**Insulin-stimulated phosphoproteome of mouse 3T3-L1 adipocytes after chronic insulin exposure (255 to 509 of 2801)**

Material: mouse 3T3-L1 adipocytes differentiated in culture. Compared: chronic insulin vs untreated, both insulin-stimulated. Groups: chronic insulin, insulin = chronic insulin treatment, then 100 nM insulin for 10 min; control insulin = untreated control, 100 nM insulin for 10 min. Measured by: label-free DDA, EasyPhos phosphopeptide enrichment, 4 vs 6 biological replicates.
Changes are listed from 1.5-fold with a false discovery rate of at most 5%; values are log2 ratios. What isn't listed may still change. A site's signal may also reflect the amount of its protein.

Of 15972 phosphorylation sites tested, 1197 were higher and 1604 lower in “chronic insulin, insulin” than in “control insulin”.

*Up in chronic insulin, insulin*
  Gtf2f1 S433 [Q3THK3]	+1.7
  Atn1 S118 [O35126]	+1.7
  Lca5 S7 [Q80ST9]	+1.7
  Sipa1l3 S94 [G3X9J0]	+1.7
  Lrrfip1 S614 [Q3UZ39]	+1.7
  Irs2 Y671 [P81122]	+1.7
  Hmox1 S14 [P14901]	+1.7
  Ppp1r13l S485 [Q5I1X5]	+1.7
  Vim Y117 [P20152]	+1.7
  Cast S120 [P51125]	+1.7
  Ankrd55 S474 [Q8BLD6]	+1.7
  Pex14 S275 [Q9R0A0]	+1.7
  Fus S333 [P56959]	+1.7
  Sipa1l1 S1626 [Q8C0T5]	+1.7
  Srsf10 S171 and/or S173 and/or S175 [Q9R0U0]	+1.7
  Prrx1 T71 [P63013]	+1.7
  Cep170 S1040 [Q6A065]	+1.6
  Rrbp1 S187 [Q99PL5]	+1.6
  Ahnak S213 [E9Q616]	+1.6
  Rabgef1 S124 [Q9JM13]	+1.6
  Znf608 S626 [Q56A10]	+1.6
  Iws1 T672 [Q8C1D8]	+1.6
  Nopchap1 S177 [Q9CX66]	+1.6
  Sh3bp5l S49 [Q99LH9]	+1.6
  Fam117b S386 [Q3U3E2]	+1.6
  Eif2ak2 S223 [Q03963]	+1.6
  Synm S1049 [Q70IV5]	+1.6
  Pxn Y118 [Q8VI36]	+1.6
  Irs1 S1224 [P35569]	+1.6
  Bag3 S270 and/or S274 [Q9JLV1]	+1.6
  Tns1 S1062 [E9Q0S6]	+1.6
  Lrpap1 S208 [P55302]	+1.6
  Gja1 S369 [P23242]	+1.6
  Glcci1 S69 [Q8K3I9]	+1.6
  Phactr4 S118 [Q501J7]	+1.6
  Enpep S208 [P16406]	+1.6
  Mier1 S368 [Q5UAK0]	+1.6
  Mrtfa S840 [Q8K4J6]	+1.6
  Epn1 S419 [Q80VP1]	+1.6
  Oxr1 S204 [Q4KMM3]	+1.6
  Jcad T484 and/or S486 [Q5DTX6]	+1.6
  Nab2 S171 [Q61127]	+1.6
  Dnaja1 S335 [P63037]	+1.6
  Lrrfip1 S88 [Q3UZ39]	+1.6
  Ppfia1 S244 [B2RXQ2]	+1.6
  Utp14b S445 [Q6EJB6]	+1.6
  Tmem131 S1548 [O70472]	+1.5
  Zfp36l2 S70 [P23949]	+1.5
  Tfg S194 [Q9Z1A1]	+1.5
  Pvr S393 [Q8K094]	+1.5
  Cep170 T1044 [Q6A065]	+1.5
  Utp14b S443 [Q6EJB6]	+1.5
  Tsfm S269 [Q9CZR8]	+1.5
  Pex14 S282 [Q9R0A0]	+1.5
  Lrrfip1 T525 [Q3UZ39]	+1.5
  Garre1 S941 [Q8C5X1]	+1.5
  Hexim2 S164 [Q3TVI4]	+1.5
  Cnot2 S169 [Q8C5L3]	+1.5
  Ahnak S5508 [E9Q616]	+1.5
  Eif4b S504 [Q8BGD9]	+1.5
  Caprin1 S24 [Q60865]	+1.5
  Mrtfa S487 [Q8K4J6]	+1.5
  Lrrfip1 S84 [Q3UZ39]	+1.5
  Mzt2 S122 [Q9CQ25]	+1.5
  Bckdha S336 [P50136]	+1.5
  Cdkn1a S78 [P39689]	+1.5
  Tnks1bp1 S1212 [P58871]	+1.5
  Sorbs1 S55 [Q62417]	+1.5
  Gja1 S365 [P23242]	+1.5
  Glcci1 S26 [Q8K3I9]	+1.5
  Irf2bp2 S440 [E9Q1P8]	+1.5
  Znf608 S1452 [Q56A10]	+1.5
  Synrg S974 [Q5SV85]	+1.5
  Gja1 S368 [P23242]	+1.5
  Tfeb S108 [Q9R210]	+1.5
  Tfg S198 [Q9Z1A1]	+1.5
  Peg10 S307 [Q7TN75]	+1.5
  Eif4b S498 [Q8BGD9]	+1.5
  Arid4a S160 [F8VPQ2]	+1.5
  Peg10 S390 [Q7TN75]	+1.5
  Arhgef17 Y374 [Q80U35]	+1.5
  Kif5b T414 [Q61768]	+1.4
  Khdrbs1 S58 [Q60749]	+1.4
  Ftl1 S169 [P29391]	+1.4
  MGI:1916649 S115 [Q8K207]	+1.4
  Cspp1 S869 [B2RX88]	+1.4
  Bnip3l S86 [Q9Z2F7]	+1.4
  Bnip3l S85 [Q9Z2F7]	+1.4
  Zfp646 T603 [Q6NV66]	+1.4
  Nufip2 S213 [Q5F2E7]	+1.4
  Nfia S310 [Q02780]	+1.4
  Specc1l S385 [Q2KN98]	+1.4
  Srrm2 T2268 [Q8BTI8]	+1.4
  Map1a S2226 [Q9QYR6]	+1.4
  Phactr4 S174 [Q501J7]	+1.4
  Gorab S82 [Q8BRM2]	+1.4
  Rbms2 T38 [Q8VC70]	+1.4
  Zfp36l2 S147 [P23949]	+1.4
  Wbp1l S177 [Q8BGW2]	+1.4
  Glcci1 S96 [Q8K3I9]	+1.4
  Sav1 S95 [Q8VEB2]	+1.4
  Specc1l S386 [Q2KN98]	+1.4
  Bcl9l S747 [Q67FY2]	+1.4
  Tnks1bp1 S247 [P58871]	+1.4
  Rrbp1 S818 [Q99PL5]	+1.4
  Pcm1 S119 [Q9R0L6]	+1.4
  Fam110c S311 [Q8VE94]	+1.4
  Ahnak S5617 [E9Q616]	+1.4
  Zcchc8 T499 [Q9CYA6]	+1.4
  Foxo3 S285 [Q9WVH4]	+1.4
  Dab2 S674 [P98078]	+1.4
  Znf768 S110 [Q8R0T2]	+1.4
  Larp1 T833 [Q6ZQ58]	+1.4
  Ak2 S151 [Q9WTP6]	+1.4
  Bcl9l T129 [Q67FY2]	+1.4
  Pikfyve S20 [Q9Z1T6]	+1.4
  Pkp2 S102 [Q9CQ73]	+1.4
  Ahnak S116 [E9Q616]	+1.4
  Pvr S381 [Q8K094]	+1.4
  Cnot2 S242 [Q8C5L3]	+1.4
  Prrc2a S1113 [Q7TSC1]	+1.4
  Zfp36l2 S73 [P23949]	+1.3
  Gorab S80 [Q8BRM2]	+1.3
  Ahnak S5049 [E9Q616]	+1.3
  Foxc2 S218 [Q61850]	+1.3
  Pcm1 S69 [Q9R0L6]	+1.3
  Tnks1bp1 T890 [P58871]	+1.3

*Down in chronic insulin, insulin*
  Afap1 S284 [Q80YS6]	-2.7
  Ints3 S1038 [Q7TPD0]	-2.7
  Tbc1d14 S92 [Q8CGA2]	-2.7
  Tns1 S574 [E9Q0S6]	-2.7
  Plin1 S174 [Q8CGN5]	-2.7
  Clasp2 S1004 [Q8BRT1]	-2.7
  Ptpn4 S403 [Q9WU22]	-2.7
  Dock11 S1267 [A2AF47]	-2.7
  Phf2 S474 [Q9WTU0]	-2.7
  Atg2b S379 [Q80XK6]	-2.7
  Apool S210 [Q78IK4]	-2.7
  Gga2 S418 [Q6P5E6]	-2.7
  Nolc1 S625 [E9Q5C9]	-2.7
  Pdzd2 S1818 [E9Q1M1]	-2.7
  Fam114a2 S124 [Q8VE88]	-2.7
  Ncbp1 S22 [Q3UYV9]	-2.7
  Deptor S267 [Q570Y9]	-2.7
  Son S1021 [Q9QX47]	-2.7
  Cdk13 S401 [Q69ZA1]	-2.7
  Crtc2 S493 [Q3U182]	-2.7
  Pcif1 T135 [P59114]	-2.6
  Sox5 S439 [P35710]	-2.6
  Nfia T395 [Q02780]	-2.6
  Cers4 S349 and/or S350 [Q9D6J1]	-2.6
  Cabin1 T2121 [G3X8Q1]	-2.6
  Rasl12 S16 [Q08AT1]	-2.6
  Pom121 S354 [Q8K3Z9]	-2.6
  Fam114a2 S119 [Q8VE88]	-2.6
  Dennd1a T519 [Q8K382]	-2.6
  Cep350 S1261 [E9Q309]	-2.6
  Ncor2 S67 [Q9WU42]	-2.6
  Epb41 S678 [P48193]	-2.6
  Xpo6 S219 [Q924Z6]	-2.6
  Mfsd8 S18 [Q8BH31]	-2.6
  Kif21a S857 [Q9QXL2]	-2.6
  Plin1 S492 [Q8CGN5]	-2.6
  Tbc1d4 S276 [Q8BYJ6]	-2.6
  Setd1a S1176 [E9PYH6]	-2.6
  Tasor S339 [Q69ZR9]	-2.6
  Pnpla7 S379 [A2AJ88]	-2.6
  Edc4 S583 [Q3UJB9]	-2.6
  Numa1 S1973 [E9Q7G0]	-2.6
  Tor1aip1 S201 [Q921T2]	-2.5
  Mical3 S685 [Q8CJ19]	-2.5
  Raf1 S642 [Q99N57]	-2.5
  Dennd4c S1221 [A6H8H2]	-2.5
  Zmiz2 S395 [Q8CIE2]	-2.5
  Hcar2 Y354 [Q9EP66]	-2.5
  Ubr5 S1543 [Q80TP3]	-2.5
  Tpr T2201 [F6ZDS4]	-2.5
  Slc31a2 S63 [Q9CPU9]	-2.5
  Srsf11 S237 [E9Q6E5]	-2.5
  Tpr T724 [F6ZDS4]	-2.5
  Rbbp6 S1625 [P97868]	-2.5
  Dennd4c S1321 [A6H8H2]	-2.5
  Cers4 S342 [Q9D6J1]	-2.5
  Ahctf1 S1092 [Q8CJF7]	-2.5
  Cavin1 S171 [O54724]	-2.5
  Plin1 S130 [Q8CGN5]	-2.5
  Afg2a S244 [Q3UMC0]	-2.5
  Trim28 S489 [Q62318]	-2.5
  Irs2 S388 [P81122]	-2.5
  Pip4p1 S169 [Q3TWL2]	-2.4
  Marf1 S71 [Q8BJ34]	-2.4
  Tbc1d15 S662 [Q9CXF4]	-2.4
  Ankle2 S820 [Q6P1H6]	-2.4
  Ubxn1 S187 [Q922Y1]	-2.4
  Akap10 S278 [O88845]	-2.4
  Plin1 S460 [Q8CGN5]	-2.4
  Slc9a1 S801 [Q61165]	-2.4
  Tsc1 S329 [Q9EP53]	-2.4
  Pbrm1 S39 [Q8BSQ9]	-2.4
  Irs1 S526 [P35569]	-2.4
  Washc2 S832 [Q6PGL7]	-2.4
  Cast T309 [P51125]	-2.4
  Zc3h14 S309 [Q8BJ05]	-2.4
  Hexim1 S52 [Q8R409]	-2.4
  Cmtm4 S194 [Q8CJ61]	-2.4
  Tns2 S1003 [Q8CGB6]	-2.4
  Rgl3 S577 [Q3UYI5]	-2.4
  Vmn1r210 S153 [Q8R274]	-2.4
  Ddi2 S194 [A2ADY9]	-2.4
  Rps6ka1 S358 [P18653]	-2.4
  Kat6a T1041 [Q8BZ21]	-2.4
  Matr3 S188 [Q8K310]	-2.3
  Pds5a S1300 [Q6A026]	-2.3
  Srrm2 S1193 [Q8BTI8]	-2.3
  Phf14 S828 [Q9D4H9]	-2.3
  Gpat3 S68 [Q8C0N2]	-2.3
  Bod1l T2890 [E9Q6J5]	-2.3
  Wdr81 S1570 [Q5ND34]	-2.3
  Gys1 Y675 [Q9Z1E4]	-2.3
  Ppp1r37 T575 [Q8BKR5]	-2.3
  Ubxn1 T192 [Q922Y1]	-2.3
  Mtmr14 S624 [Q8VEL2]	-2.3
  Grk5 T485 [Q8VEB1]	-2.3
  Smcr8 S497 [Q3UMB5]	-2.3
  Clcc1 S429 and/or S433 [Q99LI2]	-2.3
  Akt1 S473 [P31750]	-2.3
  Plekhg3 S1129 [Q4VAC9]	-2.3
  Sfr1 S141 [Q8BP27]	-2.3
  Mapk8ip3 S603 [Q9ESN9]	-2.3
  Irs1 S522 [P35569]	-2.3
  Atf7 T326 [Q8R0S1]	-2.3
  Add3 S423 [Q9QYB5]	-2.3
  Ccne1 T393 [Q61457]	-2.3
  Acaca S79 [Q5SWU9]	-2.3
  Raph1 S858 [F2Z3U3]	-2.3
  Cdyl T202 [Q9WTK2]	-2.3
  Rps6 S235 [P62754]	-2.3
  Zzef1 S1464 [Q5SSH7]	-2.3
  Toe1 S349 [Q9D2E2]	-2.3
  Tasor S653 [Q69ZR9]	-2.3
  Map2k4 S78 [P47809]	-2.3
  Slc9a1 S707 [Q61165]	-2.3
  Rreb1 S175 [Q3UH06]	-2.3
  Pik3c2a S261 [Q61194]	-2.3
  Tom1 S462 [O88746]	-2.3
  Esrra T29 [O08580]	-2.3
  Chchd3 Y53 [Q9CRB9]	-2.2
  Matr3 S195 [Q8K310]	-2.2
  Cmtr1 S27 [Q9DBC3]	-2.2
  Osbpl5 T64 [Q9ER64]	-2.2
  Ap4e1 S851 [Q80V94]	-2.2
  Acsl1 S74 [P41216]	-2.2
  Ulk1 S614 [O70405]	-2.2
  Ptms S13 [Q9D0J8]	-2.2
  Exoc4 S32 [O35382]	-2.2